# Large ribosomal subunit protein uL5 (rplE) in Yersinia pestis [Q8ZJA0]

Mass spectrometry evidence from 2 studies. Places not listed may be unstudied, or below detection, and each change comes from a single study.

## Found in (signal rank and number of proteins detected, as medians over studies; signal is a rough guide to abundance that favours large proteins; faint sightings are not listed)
cultured cells; no. 47 of 1600 (1 study)
flea proventriculus (Yersinia pestis with Xenopsylla cheopis); no. 80 of 1300 (1 study)

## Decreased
Yersinia pestis KIM10+ grown in LB broth at 37 °C to mid-exponential phase | hdfR deletion vs wild type, grown at 37 °C | 1.9× (n=5)